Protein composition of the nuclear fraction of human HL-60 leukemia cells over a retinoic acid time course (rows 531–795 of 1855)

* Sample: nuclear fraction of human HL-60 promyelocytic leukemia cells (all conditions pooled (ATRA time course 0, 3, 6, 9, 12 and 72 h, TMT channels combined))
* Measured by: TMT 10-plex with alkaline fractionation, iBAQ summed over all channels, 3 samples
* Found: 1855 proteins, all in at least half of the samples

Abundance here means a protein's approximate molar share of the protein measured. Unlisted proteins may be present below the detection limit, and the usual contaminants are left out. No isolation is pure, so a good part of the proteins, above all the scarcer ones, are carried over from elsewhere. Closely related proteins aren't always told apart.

531. SNF8 Vacuolar-sorting protein SNF8  99 ppm, annotated in: cytoplasm and endosome membrane
532. FARSA Phenylalanine--tRNA ligase alpha subunit  99 ppm, annotated in: cytoplasm
533. PPHLN1 Periphilin-1  97 ppm, annotated in: nucleus and cytoplasm
534. MICOS13 MICOS complex subunit MIC13  97 ppm, annotated in: mitochondrion
535. SURF6 Surfeit locus protein 6  97 ppm, annotated in: nucleus and nucleoplasm
536. GABPB1 GA-binding protein subunit beta-1  96 ppm, annotated in: nucleus
537. FAM32A Protein FAM32A  96 ppm, annotated in: nucleus
538. NUP35 Nucleoporin NUP35  96 ppm, annotated in: nucleus and nuclear pore complex
539. MRTO4 mRNA turnover protein 4 homolog  96 ppm, annotated in: nucleus and nucleolus
540. SND1 Staphylococcal nuclease domain-containing protein 1  95 ppm, annotated in: cytoplasm and nucleus
541. CHD1L Chromodomain-helicase-DNA-binding protein 1-like  95 ppm, annotated in: nucleus and chromosome
542. GHITM Growth hormone-inducible transmembrane protein  95 ppm, annotated in: mitochondrion
543. SF3B3 Splicing factor 3B subunit 3  95 ppm, annotated in: nucleus
544. MARS1 Methionine--tRNA ligase, cytoplasmic  95 ppm, annotated in: cytoplasm and cytosol
545. MOB1A/MOB1B MOB kinase activator 1A  95 ppm
546. PSME2 Proteasome activator complex subunit 2  95 ppm
547. EML3 Echinoderm microtubule-associated protein-like 3  94 ppm, annotated in: cytoplasm and cytoskeleton
548. UTP14A U3 small nucleolar RNA-associated protein 14 homolog A  94 ppm, annotated in: nucleus and nucleolus
549. PPP1CB Serine/threonine-protein phosphatase PP1-beta catalytic subunit  94 ppm, annotated in: cytoplasm and nucleus
550. COX6B1 Cytochrome c oxidase subunit 6B1  93 ppm, annotated in: mitochondrion
551. FLI1 Friend leukemia integration 1 transcription factor  93 ppm, annotated in: nucleus
552. DHCR7 7-dehydrocholesterol reductase  93 ppm, annotated in: endoplasmic reticulum
553. VCP Transitional endoplasmic reticulum ATPase  93 ppm, annotated in: cytoplasm and cytosol
554. UQCRB Cytochrome b-c1 complex subunit 7  93 ppm, annotated in: mitochondrion
555. KRR1 KRR1 small subunit processome component homolog  93 ppm, annotated in: nucleus and nucleolus
556. RHOG Rho-related GTP-binding protein RhoG  93 ppm, annotated in: cell membrane
557. RARS1 Arginine--tRNA ligase, cytoplasmic  92 ppm, annotated in: cytoplasm and cytosol
558. RECQL ATP-dependent DNA helicase Q1  91 ppm, annotated in: nucleus
559. ETV6 Transcription factor ETV6  91 ppm, annotated in: nucleus
560. DUT Deoxyuridine 5'-triphosphate nucleotidohydrolase, mitochondrial  91 ppm, annotated in: nucleus and mitochondrion
561. FKBP4 Peptidyl-prolyl cis-trans isomerase FKBP4  91 ppm, annotated in: cytoplasm and cytosol
562. NDUFA5 NADH dehydrogenase [ubiquinone] 1 alpha subcomplex subunit 5  90 ppm, annotated in: mitochondrion
563. KPNB1 Importin subunit beta-1  89 ppm, annotated in: cytoplasm and nucleus
564. ZNF22 Zinc finger protein 22  89 ppm, annotated in: nucleus
565. NOP2 28S rRNA (cytosine(4447)-C(5))-methyltransferase  89 ppm, annotated in: nucleus and nucleolus
566. HDAC1 Histone deacetylase 1  88 ppm, annotated in: nucleus
567. MAP1S Microtubule-associated protein 1S  88 ppm, annotated in: nucleus and cytoplasm
568. PGAM1/PGAM2 Phosphoglycerate mutase 1  88 ppm
569. CBX1 Chromobox protein homolog 1  88 ppm, annotated in: nucleus
570. NGDN Neuroguidin  88 ppm, annotated in: nucleus and nucleolus
571. FCF1 rRNA-processing protein FCF1 homolog  87 ppm, annotated in: nucleus and nucleolus
572. LIG3 DNA ligase 3  86 ppm, annotated in: mitochondrion and nucleus
573. RRP12 RRP12-like protein  86 ppm, annotated in: nucleus and nucleolus
574. CAND1 Cullin-associated NEDD8-dissociated protein 1  86 ppm, annotated in: cytoplasm and nucleus
575. RBM4B/RBM4 RNA-binding protein 4B  86 ppm, annotated in: nucleus and nucleolus
576. RRP1B Ribosomal RNA processing protein 1 homolog B  86 ppm, annotated in: nucleus and nucleolus
577. FUBP1 Far upstream element-binding protein 1  86 ppm, annotated in: nucleus
578. HADH Hydroxyacyl-coenzyme A dehydrogenase, mitochondrial  86 ppm, annotated in: mitochondrion
579. HNRNPH3 Heterogeneous nuclear ribonucleoprotein H3  86 ppm, annotated in: nucleus
580. CPT1A Carnitine O-palmitoyltransferase 1, liver isoform  86 ppm, annotated in: mitochondrion
581. MBD3 Methyl-CpG-binding domain protein 3  85 ppm, annotated in: nucleus and chromosome
582. SERPINB1 Leukocyte elastase inhibitor  85 ppm, annotated in: secreted and cytoplasm
583. DOCK2 Dedicator of cytokinesis protein 2  84 ppm, annotated in: endomembrane system and cytoplasm
584. CLEC11A C-type lectin domain family 11 member A  84 ppm, annotated in: cytoplasm and secreted
585. CCT7 T-complex protein 1 subunit eta  84 ppm, annotated in: cytoplasm
586. PHF6 PHD finger protein 6  84 ppm, annotated in: nucleus and nucleolus
587. RFC3 Replication factor C subunit 3  84 ppm, annotated in: nucleus
588. UBE2L3 Ubiquitin-conjugating enzyme E2 L3  84 ppm, annotated in: nucleus and cytoplasm
589. PPP2R1A Serine/threonine-protein phosphatase 2A 65 kDa regulatory subunit A alpha isoform  83 ppm, annotated in: cytoplasm and nucleus
590. ILF2 Interleukin enhancer-binding factor 2  83 ppm, annotated in: nucleus and nucleolus
591. SMAD4 Mothers against decapentaplegic homolog 4  83 ppm, annotated in: cytoplasm and nucleus
592. LARS1 Leucine--tRNA ligase, cytoplasmic  83 ppm, annotated in: cytoplasm
593. CCT3 T-complex protein 1 subunit gamma  83 ppm, annotated in: cytoplasm
594. RFC5 Replication factor C subunit 5  82 ppm, annotated in: nucleus
595. BCL7A B-cell CLL/lymphoma 7 protein family member A  82 ppm
596. TCOF1 Treacle protein  82 ppm, annotated in: nucleus and nucleolus
597. MTDH Protein LYRIC  81 ppm, annotated in: endoplasmic reticulum and nucleus
598. STK10 Serine/threonine-protein kinase 10  81 ppm, annotated in: cell membrane
599. EIF4B Eukaryotic translation initiation factor 4B  81 ppm
600. SARS1 Serine--tRNA ligase, cytoplasmic  81 ppm, annotated in: cytoplasm and nucleus
601. CDC73 Parafibromin  81 ppm, annotated in: nucleus
602. AK2 Adenylate kinase 2, mitochondrial  80 ppm, annotated in: mitochondrion
603. ACIN1 Apoptotic chromatin condensation inducer in the nucleus  80 ppm, annotated in: nucleus and nucleoplasm
604. PDIA4 Protein disulfide-isomerase A4  80 ppm, annotated in: endoplasmic reticulum and melanosome
605. GLYR1 Cytokine-like nuclear factor N-PAC  79 ppm, annotated in: nucleus and chromosome
606. CENPX Centromere protein X  79 ppm, annotated in: nucleus and chromosome
607. PSPC1 Paraspeckle component 1  79 ppm, annotated in: nucleus and nucleolus
608. NDUFB5 NADH dehydrogenase [ubiquinone] 1 beta subcomplex subunit 5, mitochondrial  79 ppm, annotated in: mitochondrion
609. GANAB Neutral alpha-glucosidase AB  79 ppm, annotated in: endoplasmic reticulum and Golgi
610. DACH1 Dachshund homolog 1  78 ppm, annotated in: nucleus
611. TMX1 Thioredoxin-related transmembrane protein 1  78 ppm, annotated in: endoplasmic reticulum and mitochondrion
612. RPL24 Large ribosomal subunit protein eL24  78 ppm, annotated in: cytoplasm
613. ELF1 ETS-related transcription factor Elf-1  77 ppm, annotated in: nucleus
614. STIP1 Stress-induced-phosphoprotein 1  77 ppm, annotated in: cytoplasm and nucleus
615. CHMP2A Charged multivesicular body protein 2a  77 ppm, annotated in: late endosome membrane and nucleus
616. NAT10 RNA cytidine acetyltransferase  77 ppm, annotated in: nucleus and nucleolus
617. CTBP1 C-terminal-binding protein 1  77 ppm, annotated in: cytoplasm and nucleus
618. WAS Actin nucleation-promoting factor WAS  77 ppm, annotated in: cytoplasm and cytoskeleton
619. BZW1 eIF5-mimic protein 2  76 ppm
620. PCNP PEST proteolytic signal-containing nuclear protein  76 ppm, annotated in: nucleus
621. ATP5PO ATP synthase peripheral stalk subunit OSCP, mitochondrial  76 ppm, annotated in: mitochondrion
622. ZMAT2 Zinc finger matrin-type protein 2  75 ppm, annotated in: nucleus
623. CEBPZ CCAAT/enhancer-binding protein zeta  75 ppm, annotated in: nucleus
624. SF3B6 Splicing factor 3B subunit 6  75 ppm, annotated in: nucleus
625. LGALS9 Galectin-9  75 ppm, annotated in: cytoplasm and nucleus
626. FOXK1 Forkhead box protein K1  75 ppm, annotated in: nucleus and cytoplasm
627. NUDC Nuclear migration protein nudC  75 ppm, annotated in: cytoplasm and cytoskeleton
628. PDCD11 Protein RRP5 homolog  74 ppm, annotated in: nucleus and nucleolus
629. YWHAQ 14-3-3 protein theta  74 ppm, annotated in: cytoplasm
630. NDUFS8 NADH dehydrogenase [ubiquinone] iron-sulfur protein 8, mitochondrial  74 ppm, annotated in: mitochondrion
631. SET/SETSIP Protein SET  73 ppm, annotated in: cytoplasm and cytosol
632. LIMD2 LIM domain-containing protein 2  73 ppm, annotated in: cytoplasm and nucleus
633. PSMB1 Proteasome subunit beta type-1  73 ppm, annotated in: cytoplasm and nucleus
634. RBM39 RNA-binding protein 39  73 ppm, annotated in: nucleus
635. UTP3 Something about silencing protein 10  73 ppm, annotated in: nucleus and nucleolus
636. SH3BGRL Adapter SH3BGRL  73 ppm, annotated in: cytoplasm and cytosol
637. BUD31 Protein BUD31 homolog  72 ppm, annotated in: nucleus
638. S100A4 Protein S100-A4  72 ppm, annotated in: secreted and nucleus
639. SUN2 SUN domain-containing protein 2  72 ppm, annotated in: nucleus and endosome membrane
640. ZNF787 Zinc finger protein 787  72 ppm, annotated in: nucleus
641. UTP4 U3 small nucleolar RNA-associated protein 4 homolog  72 ppm, annotated in: nucleus and nucleolus
642. POLR2B DNA-directed RNA polymerase II subunit RPB2  72 ppm, annotated in: nucleus
643. DDX1 ATP-dependent RNA helicase DDX1  72 ppm, annotated in: nucleus and cytoplasm
644. NDUFS1 NADH-ubiquinone oxidoreductase 75 kDa subunit, mitochondrial  72 ppm, annotated in: mitochondrion
645. BSG Basigin  71 ppm, annotated in: melanosome and cell membrane
646. MMAB Corrinoid adenosyltransferase MMAB  71 ppm, annotated in: mitochondrion
647. NUP50 Nuclear pore complex protein Nup50  71 ppm, annotated in: nucleus and nuclear pore complex
648. WDR12 Ribosome biogenesis protein WDR12  70 ppm, annotated in: nucleus and nucleolus
649. CTCF Transcriptional repressor CTCF  70 ppm, annotated in: nucleus and nucleoplasm
650. CTDSPL2 CTD small phosphatase-like protein 2  70 ppm
651. PUM3 Pumilio homolog 3  70 ppm, annotated in: nucleus and nucleolus
652. PSMD6 26S proteasome non-ATPase regulatory subunit 6  70 ppm
653. UQCRC2 Cytochrome b-c1 complex subunit 2, mitochondrial  70 ppm, annotated in: mitochondrion
654. GAR1 H/ACA ribonucleoprotein complex subunit 1  70 ppm, annotated in: nucleus and nucleolus
655. PPIF Peptidyl-prolyl cis-trans isomerase F, mitochondrial  68 ppm, annotated in: mitochondrion
656. ATP5PB ATP synthase peripheral stalk subunit b, mitochondrial  68 ppm, annotated in: mitochondrion
657. SMARCC1 SWI/SNF complex subunit SMARCC1  67 ppm, annotated in: nucleus and cytoplasm
658. GTPBP4 GTP-binding protein 4  67 ppm, annotated in: nucleus and nucleolus
659. LUC7L2 Putative RNA-binding protein Luc7-like 2  67 ppm, annotated in: nucleus and nucleoplasm
660. HARS1 Histidine--tRNA ligase, cytoplasmic  67 ppm, annotated in: cytoplasm
661. MKI67 Proliferation marker protein Ki-67  67 ppm, annotated in: chromosome and nucleus
662. ASF1A/ASF1B Histone chaperone ASF1A  66 ppm, annotated in: nucleus and chromosome
663. DDX56 Probable ATP-dependent RNA helicase DDX56  66 ppm, annotated in: nucleus and nucleolus
664. ARID1A AT-rich interactive domain-containing protein 1A  66 ppm, annotated in: nucleus
665. STT3A Dolichyl-diphosphooligosaccharide--protein glycosyltransferase subunit STT3A  66 ppm, annotated in: endoplasmic reticulum
666. ARFGAP2 ADP-ribosylation factor GTPase-activating protein 2  66 ppm, annotated in: cytoplasm and Golgi
667. RCOR1 REST corepressor 1  66 ppm, annotated in: nucleus
668. RNASEH2B Ribonuclease H2 subunit B  65 ppm, annotated in: nucleus
669. CDK1 Cyclin-dependent kinase 1  65 ppm, annotated in: nucleus and cytoplasm
670. KIF2C Kinesin-like protein KIF2C  65 ppm, annotated in: cytoplasm and cytoskeleton
671. LMAN1 Protein ERGIC-53  65 ppm, annotated in: endoplasmic reticulum and Golgi
672. EXOSC6 Exosome complex component MTR3  65 ppm, annotated in: cytoplasm and nucleus
673. ATP5F1C ATP synthase F(1) complex subunit gamma, mitochondrial  65 ppm, annotated in: mitochondrion
674. TERF2IP Telomeric repeat-binding factor 2-interacting protein 1  65 ppm, annotated in: nucleus and cytoplasm
675. CDC5L Cell division cycle 5-like protein  65 ppm, annotated in: nucleus and cytoplasm
676. WBP11 WW domain-binding protein 11  65 ppm, annotated in: nucleus and cytoplasm
677. TFRC Transferrin receptor protein 1  64 ppm, annotated in: cell membrane and melanosome
678. SLC25A1 Tricarboxylate transport protein, mitochondrial  64 ppm, annotated in: mitochondrion
679. TFPT TCF3 fusion partner  63 ppm, annotated in: nucleus
680. SEC22B Vesicle-trafficking protein SEC22b  63 ppm, annotated in: endoplasmic reticulum and Golgi
681. EHD1/EHD3 EH domain-containing protein 1  63 ppm, annotated in: recycling endosome membrane and early endosome membrane
682. DNAJB6/DNAJB8 DnaJ homolog subfamily B member 6  63 ppm, annotated in: cytoplasm and perinuclear region
683. PDCD10 Programmed cell death protein 10  63 ppm, annotated in: cytoplasm and Golgi
684. SMC2 Structural maintenance of chromosomes protein 2  63 ppm, annotated in: nucleus and cytoplasm
685. GATAD2B Transcriptional repressor p66-beta  62 ppm, annotated in: nucleus and chromosome
686. SEH1L Nucleoporin SEH1  62 ppm, annotated in: chromosome and centromere
687. RFC2 Replication factor C subunit 2  62 ppm, annotated in: nucleus
688. SPOUT1 28S rRNA (uridine-N(3))-methyltransferase  62 ppm, annotated in: cytoplasm and cytoskeleton
689. WDR18 WD repeat-containing protein 18  62 ppm, annotated in: nucleus and nucleolus
690. STOML2 Stomatin-like protein 2, mitochondrial  61 ppm, annotated in: cell membrane and mitochondrion
691. INTS11 Integrator complex subunit 11  61 ppm, annotated in: nucleus and cytoplasm
692. GRK2 Beta-adrenergic receptor kinase 1  61 ppm, annotated in: cytoplasm and cell membrane
693. CPSF6 Cleavage and polyadenylation specificity factor subunit 6  61 ppm, annotated in: nucleus and nucleoplasm
694. PSMA5 Proteasome subunit alpha type-5  60 ppm, annotated in: cytoplasm and nucleus
695. PPP1R8 Nuclear inhibitor of protein phosphatase 1  60 ppm, annotated in: nucleus and cytoplasm
696. RAB8A Ras-related protein Rab-8A  60 ppm, annotated in: cell membrane and Golgi
697. RACK1 Small ribosomal subunit protein RACK1  60 ppm, annotated in: cell membrane and cytoplasm
698. NDUFA7 NADH dehydrogenase [ubiquinone] 1 alpha subcomplex subunit 7  60 ppm, annotated in: mitochondrion
699. MTF2 Metal-response element-binding transcription factor 2  60 ppm, annotated in: nucleus
700. TCP1 T-complex protein 1 subunit alpha  60 ppm, annotated in: cytoplasm and cytosol
701. WDR43 WD repeat-containing protein 43  60 ppm, annotated in: nucleus and nucleolus
702. PES1 Pescadillo homolog  59 ppm, annotated in: nucleus and nucleolus
703. DNTTIP1 Deoxynucleotidyltransferase terminal-interacting protein 1  59 ppm, annotated in: nucleus
704. SMARCA2 SWI/SNF-related matrix-associated actin-dependent regulator of chromatin subfamily A member 2  59 ppm, annotated in: nucleus
705. IMP3 U3 small nucleolar ribonucleoprotein protein IMP3  59 ppm, annotated in: nucleus and nucleolus
706. UBA1 Ubiquitin-like modifier-activating enzyme 1  59 ppm, annotated in: cytoplasm and mitochondrion
707. PSTPIP2 Proline-serine-threonine phosphatase-interacting protein 2  59 ppm, annotated in: cytoplasm and membrane
708. MACROH2A2 Core histone macro-H2A.2  59 ppm, annotated in: nucleus and chromosome
709. DHX15 ATP-dependent RNA helicase DHX15  58 ppm, annotated in: nucleus and nucleolus
710. UQCRC1 Cytochrome b-c1 complex subunit 1, mitochondrial  58 ppm, annotated in: mitochondrion
711. ZBTB44 Zinc finger and BTB domain-containing protein 44  58 ppm, annotated in: nucleus
712. SF3A3 Splicing factor 3A subunit 3  58 ppm, annotated in: nucleus
713. BOP1 Ribosome biogenesis protein BOP1  58 ppm, annotated in: nucleus and nucleolus
714. INPP5D Phosphatidylinositol 3,4,5-trisphosphate 5-phosphatase 1  58 ppm, annotated in: cytoplasm and cell membrane
715. ZNF512 Zinc finger protein 512  58 ppm, annotated in: nucleus
716. HSD17B11 Estradiol 17-beta-dehydrogenase 11  57 ppm, annotated in: endoplasmic reticulum and lipid droplet
717. MLEC Malectin  57 ppm, annotated in: endoplasmic reticulum
718. LONP1 Lon protease homolog, mitochondrial  57 ppm, annotated in: mitochondrion
719. CETN2 Centrin-2  57 ppm, annotated in: cytoplasm and cytoskeleton
720. TIA1 Cytotoxic granule associated RNA binding protein TIA1  57 ppm, annotated in: nucleus and cytoplasm
721. SF3A1 Splicing factor 3A subunit 1  57 ppm, annotated in: nucleus
722. H2AC25/H2AC7/H2AC4 Histone H2A type 3  56 ppm, annotated in: nucleus and chromosome
723. RFC1 Replication factor C subunit 1  56 ppm, annotated in: nucleus
724. YEATS4 YEATS domain-containing protein 4  56 ppm, annotated in: nucleus
725. HDGFL2 Hepatoma-derived growth factor-related protein 2  55 ppm, annotated in: nucleus and cytoplasm
726. NUP85 Nuclear pore complex protein Nup85  55 ppm, annotated in: nucleus and nuclear pore complex
727. IRF2BP2 Interferon regulatory factor 2-binding protein 2  55 ppm, annotated in: cytoplasm and nucleus
728. PQBP1 Polyglutamine-binding protein 1  55 ppm, annotated in: nucleus and cytoplasmic granule
729. RNF20 E3 ubiquitin-protein ligase BRE1A  55 ppm, annotated in: nucleus
730. HSPA9 Stress-70 protein, mitochondrial  55 ppm, annotated in: mitochondrion and nucleus
731. DLAT Dihydrolipoyllysine-residue acetyltransferase component of pyruvate dehydrogenase complex, mitochondrial  55 ppm, annotated in: mitochondrion
732. PAICS Bifunctional phosphoribosylaminoimidazole carboxylase/phosphoribosylaminoimidazole succinocarboxamide synthetase  55 ppm
733. SF3B1 Splicing factor 3B subunit 1  55 ppm, annotated in: nucleus
734. FKBP3 Peptidyl-prolyl cis-trans isomerase FKBP3  55 ppm, annotated in: nucleus
735. MEAF6 Chromatin modification-related protein MEAF6  54 ppm, annotated in: nucleus and nucleolus
736. CSNK2B Casein kinase II subunit beta  54 ppm, annotated in: nucleus
737. RIF1 Telomere-associated protein RIF1  54 ppm, annotated in: nucleus and chromosome
738. DDX27 Probable ATP-dependent RNA helicase DDX27  54 ppm, annotated in: nucleus and nucleolus
739. QARS1 Glutamine--tRNA ligase  54 ppm, annotated in: cytoplasm and cytosol
740. RAN GTP-binding nuclear protein Ran  54 ppm, annotated in: nucleus and cytoplasm
741. CAPZA1 F-actin-capping protein subunit alpha-1  54 ppm, annotated in: cytoplasm and cytoskeleton
742. FARSB Phenylalanine--tRNA ligase beta subunit  54 ppm, annotated in: cytoplasm
743. CUL4A Cullin-4A  53 ppm
744. PNO1 RNA-binding protein PNO1  53 ppm, annotated in: nucleus and nucleolus
745. RUNX1 Runt-related transcription factor 1  53 ppm, annotated in: nucleus
746. GLUD1 Glutamate dehydrogenase 1, mitochondrial  53 ppm, annotated in: mitochondrion and endoplasmic reticulum
747. EIF4G1 Eukaryotic translation initiation factor 4 gamma 1  53 ppm, annotated in: cytoplasm and nucleus
748. THOC5 THO complex subunit 5  53 ppm, annotated in: nucleus and cytoplasm
749. HSD17B10 3-hydroxyacyl-CoA dehydrogenase type-2  53 ppm, annotated in: mitochondrion
750. CCDC86 Coiled-coil domain-containing protein 86  53 ppm, annotated in: nucleus and chromosome
751. MYO18A Unconventional myosin-XVIIIa  52 ppm, annotated in: Golgi and cytoplasm
752. MBD2 Methyl-CpG-binding domain protein 2  52 ppm, annotated in: nucleus and chromosome
753. HMGB1/HMGB1P1 High mobility group protein B1  52 ppm, annotated in: nucleus and chromosome
754. PABPN1 Polyadenylate-binding protein 2  52 ppm, annotated in: nucleus and cytoplasm
755. PGAM5 Serine/threonine-protein phosphatase PGAM5, mitochondrial  52 ppm, annotated in: mitochondrion
756. HIRIP3 HIRA-interacting protein 3  52 ppm, annotated in: nucleus
757. CCT6A T-complex protein 1 subunit zeta  52 ppm, annotated in: cytoplasm
758. API5 Apoptosis inhibitor 5  52 ppm, annotated in: nucleus and cytoplasm
759. NOP14 Nucleolar protein 14  52 ppm, annotated in: nucleus and nucleolus
760. SPTBN1 Spectrin beta chain, non-erythrocytic 1  52 ppm, annotated in: cytoplasm and cytoskeleton
761. FTSJ3 pre-rRNA 2'-O-ribose RNA methyltransferase FTSJ3  52 ppm, annotated in: nucleus and nucleolus
762. BRMS1 Breast cancer metastasis-suppressor 1  52 ppm, annotated in: nucleus and cytoplasm
763. THRAP3 Thyroid hormone receptor-associated protein 3  51 ppm, annotated in: nucleus and nucleoplasm
764. ADAR Double-stranded RNA-specific adenosine deaminase  51 ppm, annotated in: cytoplasm and nucleus
765. CLTA Clathrin light chain A  51 ppm, annotated in: cytoplasmic vesicle membrane and membrane
766. CCT5 T-complex protein 1 subunit epsilon  51 ppm, annotated in: cytoplasm and cytoskeleton
767. EEF1E1 Eukaryotic translation elongation factor 1 epsilon-1  51 ppm, annotated in: cytoplasm and cytosol
768. OLA1 Obg-like ATPase 1  51 ppm, annotated in: cytoplasm and nucleus
769. TMED2 Transmembrane emp24 domain-containing protein 2  50 ppm, annotated in: cytoplasmic vesicle membrane and cytoplasmic vesicle
770. PHF10 PHD finger protein 10  50 ppm, annotated in: nucleus
771. AFG3L2 Mitochondrial inner membrane m-AAA protease component AFG3L2  50 ppm, annotated in: mitochondrion
772. MDC1 Mediator of DNA damage checkpoint protein 1  50 ppm, annotated in: nucleus and chromosome
773. THOC7 THO complex subunit 7  50 ppm, annotated in: cytoplasm and nucleus
774. CEBPB CCAAT/enhancer-binding protein beta  50 ppm, annotated in: nucleus and cytoplasm
775. GRPEL1 GrpE protein homolog 1, mitochondrial  49 ppm, annotated in: mitochondrion
776. TAF12 Transcription initiation factor TFIID subunit 12  49 ppm, annotated in: nucleus
777. BASP1 Brain acid soluble protein 1  49 ppm, annotated in: cell membrane and cell projection
778. SSB Lupus La protein  49 ppm, annotated in: nucleus
779. EVL Ena/VASP-like protein  49 ppm, annotated in: cytoplasm and cytoskeleton
780. BRD4 Bromodomain-containing protein 4  49 ppm, annotated in: nucleus and chromosome
781. LPCAT2 Lysophosphatidylcholine acyltransferase 2  49 ppm, annotated in: endoplasmic reticulum and Golgi
782. DNAJB11 DnaJ homolog subfamily B member 11  49 ppm, annotated in: endoplasmic reticulum
783. SAFB Scaffold attachment factor B1  49 ppm, annotated in: nucleus
784. VPS72 Vacuolar protein sorting-associated protein 72 homolog  49 ppm, annotated in: nucleus
785. DYNC1LI1 Cytoplasmic dynein 1 light intermediate chain 1  48 ppm, annotated in: cytoplasm and chromosome
786. PSMG2 Proteasome assembly chaperone 2  48 ppm, annotated in: nucleus
787. SUZ12 Polycomb protein SUZ12  48 ppm, annotated in: nucleus
788. NOL6 Nucleolar protein 6  48 ppm, annotated in: nucleus and nucleolus
789. HEXA Beta-hexosaminidase subunit alpha  48 ppm, annotated in: lysosome
790. DDB2 DNA damage-binding protein 2  48 ppm, annotated in: nucleus and chromosome
791. PICALM Phosphatidylinositol-binding clathrin assembly protein  48 ppm, annotated in: cell membrane and membrane
792. ANXA5 Annexin A5  48 ppm
793. WDR82 WD repeat-containing protein 82  47 ppm, annotated in: nucleus and chromosome
794. CKAP5 Cytoskeleton-associated protein 5  47 ppm, annotated in: cytoplasm and cytoskeleton
795. MOGS Mannosyl-oligosaccharide glucosidase  47 ppm, annotated in: endoplasmic reticulum